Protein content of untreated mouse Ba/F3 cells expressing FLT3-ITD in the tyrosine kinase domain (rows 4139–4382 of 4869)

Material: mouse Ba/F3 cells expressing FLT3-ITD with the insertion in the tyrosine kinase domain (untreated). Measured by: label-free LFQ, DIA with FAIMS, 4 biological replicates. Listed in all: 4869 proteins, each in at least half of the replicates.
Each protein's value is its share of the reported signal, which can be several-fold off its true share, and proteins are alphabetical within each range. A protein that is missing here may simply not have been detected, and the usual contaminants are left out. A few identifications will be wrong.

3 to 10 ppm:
  Abhd16a, Phosphatidylserine lipase ABHD16A
  Acp2, Lysosomal acid phosphatase
  Adat1, tRNA-specific adenosine deaminase 1
  Adck1, AarF domain-containing protein kinase 1
  Ado, 2-aminoethanethiol dioxygenase
  Agap2, Arf-GAP with GTPase, ANK repeat and PH domain-containing protein 2
  Agpat5, 1-acyl-sn-glycerol-3-phosphate acyltransferase epsilon
  Akap10, A-kinase anchor protein 10, mitochondrial
  Akr1b8, Aldose reductase-related protein 2
  Alg3, Dol-P-Man:Man(5)GlcNAc(2)-PP-Dol alpha-1,3-mannosyltransferase
  Alkbh7, Alpha-ketoglutarate-dependent dioxygenase alkB homolog 7, mitochondrial
  Ammecr1, Nuclear protein AMMECR1
  Angel2, Protein angel homolog 2
  Ap4e1, AP-4 complex subunit epsilon-1
  Aptx, Aprataxin
  Arfgap3, ADP-ribosylation factor GTPase-activating protein 3
  Arfip2, Arfaptin-2
  Arhgap11a, Rho GTPase-activating protein 11A
  Arid4a, AT-rich interactive domain-containing protein 4A
  Arl6, ADP-ribosylation factor-like protein 6
  Armh3, Armadillo-like helical domain-containing protein 3
  Arpc1a, Actin-related protein 2/3 complex subunit 1A
  Arrdc1, Arrestin domain-containing protein 1
  Asb6, Ankyrin repeat and SOCS box protein 6
  Asxl1, Polycomb group protein ASXL1
  Atg2a, Autophagy-related protein 2 homolog A
  Atg3, Ubiquitin-like-conjugating enzyme ATG3
  Atg5, Autophagy protein 5
  Atp11a, Phospholipid-transporting ATPase IH
  Atp6ap1, V-type proton ATPase subunit S1
  Atp6v0a1, V-type proton ATPase 116 kDa subunit a 1
  Avl9, Late secretory pathway protein AVL9 homolog
  Bank1, B-cell scaffold protein with ankyrin repeats
  Bcas3, BCAS3 microtubule associated cell migration factor
  Blm, RecQ-like DNA helicase BLM
  Bloc1s5, Biogenesis of lysosome-related organelles complex 1 subunit 5
  Brd1, Bromodomain-containing protein 1
  Bsdc1, BSD domain-containing protein 1
  C1galt1, Glycoprotein-N-acetylgalactosamine 3-beta-galactosyltransferase 1
  Ca12, Carbonic anhydrase 12
  Cabin1, Calcineurin-binding protein cabin-1
  Cbx2, Chromobox protein homolog 2
  Ccdc51, Mitochondrial potassium channel
  Cd69, Early activation antigen CD69
  Cd82, CD82 antigen
  Cdca7, Cell division cycle-associated protein 7
  Cdca7l, Cell division cycle-associated 7-like protein
  Cdk2ap1/Cdk2ap2, Cyclin-dependent kinase 2-associated protein 1
  Cdkn2aipnl, CDKN2AIP N-terminal-like protein
  Cep192, Centrosomal protein 192
  Cept1, Choline/ethanolaminephosphotransferase 1
  Cfap418, Cilia- and flagella-associated protein 418
  Chtop, Chromatin target of PRMT1 protein
  Ciz1, CDKN1A interacting zinc finger protein 1
  Clp1, Polyribonucleotide 5'-hydroxyl-kinase Clp1
  Cmip, C-Maf-inducing protein
  Commd10, COMM domain-containing protein 10
  Crtap, Cartilage-associated protein
  Csf2rb2, Interleukin-3 receptor class 2 subunit beta
  Csnk1g1, Casein kinase I isoform gamma-1
  Ctu1, Cytoplasmic tRNA 2-thiolation protein 1
  Cyba, Cytochrome b-245 light chain
  Dcaf5, DDB1- and CUL4-associated factor 5
  Dctd, Deoxycytidylate deaminase
  Dhrs13, Dehydrogenase/reductase SDR family member 13
  Dis3l, DIS3-like exonuclease 1
  Dmxl1, DmX-like protein 1
  Dnaaf10, Dynein axonemal assembly factor 10
  Dnajc1, DnaJ homolog subfamily C member 1
  Dnajc19, Mitochondrial import inner membrane translocase subunit TIM14
  Dnttip1, Deoxynucleotidyltransferase terminal-interacting protein 1
  Elovl5, Very long chain fatty acid elongase 5
  Emc4, ER membrane protein complex subunit 4
  Engase, Cytosolic endo-beta-N-acetylglucosaminidase
  Erich1, Glutamate rich 1
  Ess2, Ess-2 splicing factor
  Etnk1, Ethanolamine kinase 1
  Exosc5, Exosome complex component RRP46
  Exosc9, Exosome complex component RRP45
  F8a1, 40-kDa huntingtin-associated protein
  Fam193a, Protein FAM193A
  Fancd2, Fanconi anemia group D2 protein homolog
  Fbxl8, F-box/LRR-repeat protein 8
  Fhit, Bis(5'-adenosyl)-triphosphatase
  Flot1, Flotillin-1
  Furin, Furin
  Gadd45gip1, Large ribosomal subunit protein mL64
  Galnt6, Polypeptide N-acetylgalactosaminyltransferase 6
  Gde1, Glycerophosphodiester phosphodiesterase 1
  Ggt7, Glutathione hydrolase 7
  Ghitm, Growth hormone-inducible transmembrane protein
  Gins3, DNA replication complex GINS protein PSF3
  Gipc1, PDZ domain-containing protein GIPC1
  Golph3, Golgi phosphoprotein 3
  Gon4l, GON-4-like protein
  Haus8, HAUS augmin-like complex subunit 8
  Hdac6, Protein deacetylase HDAC6
  Hdac8, Histone deacetylase 8
  Hemk2, Methyltransferase HEMK2
  Ica1, Islet cell autoantigen 1
  Ifi47, GTP-binding protein
  Ing3, Inhibitor of growth protein 3
  Irgm1, Immunity-related GTPase family M protein 1
  Itga6, Integrin alpha-6
  Kat5, Histone acetyltransferase KAT5
  Lclat1, Lysocardiolipin acyltransferase 1
  Lin9, Protein lin-9 homolog
  Lpcat4, Lysophospholipid acyltransferase LPCAT4
  Mad2l1bp, MAD2L1-binding protein
  Map3k1, Mitogen-activated protein kinase kinase kinase 1
  Mau2, MAU2 chromatid cohesion factor homolog
  Mblac1, Metallo-beta-lactamase domain-containing protein 1
  Mcf2l, Guanine nucleotide exchange factor DBS
  Med4, Mediator of RNA polymerase II transcription subunit 4
  Mgrn1, E3 ubiquitin-protein ligase MGRN1
  Micu2, Calcium uptake protein 2, mitochondrial
  Mmab, Corrinoid adenosyltransferase MMAB
  Mnat1, CDK-activating kinase assembly factor MAT1
  Mrpl11, Large ribosomal subunit protein uL11m
  Mrps15, Small ribosomal subunit protein uS15m
  Mt2, Metallothionein-2
  Mtbp, Mdm2-binding protein
  Mtmr1, Phosphatidylinositol-3-phosphate phosphatase MTMR1
  Mtmr9, Myotubularin-related protein 9
  Mto1, 5-taurinomethyluridine-[tRNA] synthase subunit MTO1, mitochondrial
  Mxi1, Max-interacting protein 1
  Naa16, N-alpha-acetyltransferase 16, NatA auxiliary subunit
  Nbr1, Next to BRCA1 gene 1 protein
  Ncoa1, Nuclear receptor coactivator 1
  Ndfip1, NEDD4 family-interacting protein 1
  Ndufaf4, NADH dehydrogenase [ubiquinone] 1 alpha subcomplex assembly factor 4
  Nme4, Nucleoside diphosphate kinase, mitochondrial
  Nol12, Nucleolar protein 12
  Nsd3, Histone-lysine N-methyltransferase NSD3
  Otud7b, OTU domain-containing protein 7B
  Oxnad1, Oxidoreductase NAD-binding domain-containing protein 1
  Paat, ATPase PAAT
  Parp10, Protein mono-ADP-ribosyltransferase PARP10
  Parp4, Protein mono-ADP-ribosyltransferase PARP4
  Pdcd2, Programmed cell death protein 2
  Pdcl, Phosducin-like protein
  Pde4a, 3',5'-cyclic-AMP phosphodiesterase 4A
  Pex14, Peroxisomal membrane protein PEX14
  Pitpnc1, Cytoplasmic phosphatidylinositol transfer protein 1
  Pnpla2, Patatin-like phospholipase domain-containing protein 2
  Polr3d, DNA-directed RNA polymerase III subunit RPC4
  Polr3e, DNA-directed RNA polymerase III subunit RPC5
  Prdm10, PR domain zinc finger protein 10
  Prkaa1, 5'-AMP-activated protein kinase catalytic subunit alpha-1
  Prkag1, 5'-AMP-activated protein kinase subunit gamma-1
  Prorp, Mitochondrial ribonuclease P catalytic subunit
  Psmc3ip, Homologous-pairing protein 2 homolog
  Pter, N-acetyltaurine hydrolase
  Ptrhd1, Putative peptidyl-tRNA hydrolase PTRHD1
  Q3U6N9, UPF0488 protein C8orf33 homolog
  Qrsl1, Glutamyl-tRNA(Gln) amidotransferase subunit A, mitochondrial
  R3hcc1, R3H and coiled-coil domain-containing protein 1
  Rab5b, Ras-related protein Rab-5B
  Rad17, Cell cycle checkpoint protein RAD17
  Rad18, E3 ubiquitin-protein ligase RAD18
  Rai1, Retinoic acid-induced protein 1
  Rala, Ras-related protein Ral-A
  Ralgapa1, Ral GTPase-activating protein subunit alpha-1
  Rcor2, REST corepressor 2
  Reep6, Receptor expression-enhancing protein 6
  Repin1, DNA-binding protein REPIN1
  Rex1bd, Required for excision 1-B domain-containing protein
  Rgs14, Regulator of G-protein signaling 14
  Rgs18, Regulator of G-protein signaling 18
  Rhbdd1, Rhomboid-related protein 4
  Rhbdf2, Inactive rhomboid protein 2
  Ring1, E3 ubiquitin-protein ligase RING1
  Rnf214, RING finger protein 214
  Rpap2, Putative RNA polymerase II subunit B1 CTD phosphatase Rpap2
  Rpp25l, Ribonuclease P protein subunit p25-like protein
  Rras, Ras-related protein R-Ras
  Rreb1, Ras-responsive element-binding protein 1
  Rsf1, Remodeling and spacing factor 1
  Rusf1, RUS family member 1
  Rxrb, Retinoic acid receptor RXR-beta
  Samd1, Sterile alpha motif domain-containing protein 1
  Sap30, Histone deacetylase complex subunit SAP30
  Scaf11, SR-related CTD-associated factor 11
  Scyl3, Protein-associating with the carboxyl-terminal domain of ezrin
  Setd3, Actin-histidine N-methyltransferase
  Shprh, E3 ubiquitin-protein ligase SHPRH
  Sirt6, NAD-dependent protein deacylase sirtuin-6
  Slc18a2, Synaptic vesicular amine transporter
  Slc25a17, Peroxisomal membrane protein PMP34
  Slc35e1, Solute carrier family 35 member E1
  Slc38a2, Sodium-coupled neutral amino acid symporter 2
  Slc39a14, Metal cation symporter ZIP14
  Slc39a6, Zinc transporter ZIP6
  Slc7a1, High affinity cationic amino acid transporter 1
  Smap2, Stromal membrane-associated protein 2
  Smg9, Nonsense-mediated mRNA decay factor SMG9
  Sorbs1, Sorbin and SH3 domain-containing protein 1
  Spag5, Sperm-associated antigen 5
  Spidr, DNA repair-scaffolding protein
  Spin1, Spindlin-1
  Spryd7, SPRY domain-containing protein 7
  Spty2d1, Protein SPT2 homolog
  Srpk2, SRSF protein kinase 2
  Ssna1, Microtubule nucleation factor SSNA1
  St7, Suppressor of tumorigenicity 7 protein
  Stambp, STAM-binding protein
  Taf5l, TAF5-like RNA polymerase II p300/CBP-associated factor-associated factor 65 kDa subunit 5L
  Tamm41, Phosphatidate cytidylyltransferase, mitochondrial
  Tango6, Transport and Golgi organization protein 6 homolog
  Tbc1d22a, TBC1 domain family member 22A
  Tbc1d23, TBC1 domain family member 23
  Tdrd3, Tudor domain-containing protein 3
  Tep1, Telomerase protein component 1
  Terf2ip, Telomeric repeat-binding factor 2-interacting protein 1
  Tex2, Testis-expressed protein 2
  Tfe3, Transcription factor E3
  Thoc7, THO complex subunit 7 homolog
  Tipin, TIMELESS-interacting protein
  Tle5, TLE family member 5
  Tm7sf3, Transmembrane 7 superfamily member 3
  Tmco6, Transmembrane and coiled-coil domain-containing protein 6
  Tmem254, Transmembrane protein 254
  Tmem39a, Transmembrane protein 39A
  Tmf1, TATA element modulatory factor
  Traf7, E3 ubiquitin-protein ligase TRAF7
  Trit1, tRNA dimethylallyltransferase
  Tsen34, tRNA-splicing endonuclease subunit Sen34
  Ttc33, Tetratricopeptide repeat protein 33
  Ttc39c, Tetratricopeptide repeat protein 39C
  Txlng, Gamma-taxilin
  Unk, RING finger protein unkempt homolog
  Usp11, Ubiquitin carboxyl-terminal hydrolase 11
  Usp28, Ubiquitin carboxyl-terminal hydrolase 28
  Washc3, WASH complex subunit 3
  Wdr45, WD repeat domain phosphoinositide-interacting protein 4
  Wdr62, WD repeat-containing protein 62
  Wdr81, WD repeat-containing protein 81
  Wdtc1, WD and tetratricopeptide repeats protein 1
  Xpnpep3, Xaa-Pro aminopeptidase 3
  Yeats4, YEATS domain-containing protein 4
  Zfand6, AN1-type zinc finger protein 6
  Zmym1, Zinc finger, MYM domain containing 1
  Znf131, Zinc finger protein 131
  Znf609, Zinc finger protein 609